DUF2273 domain-containing protein (SAUSA300_2143), Staphylococcus aureus

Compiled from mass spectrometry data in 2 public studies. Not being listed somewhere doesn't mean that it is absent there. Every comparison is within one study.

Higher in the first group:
6 h vs 3 h of growth, in cells of Staphylococcus aureus USA300 LAC grown in TSB: 1.6x (n=4)
16 h vs 3 h of growth, in cells of Staphylococcus aureus USA300 LAC grown in TSB: 3.1x (n=4)
growth in milk vs growth on BHI, in Staphylococcus aureus JE2 (MRSA) cultures grown on agar: 4.7x (n=5)
growth in milk vs growth on bovine serum, in Staphylococcus aureus JE2 (MRSA) cultures grown on agar: 2.7x (n=5)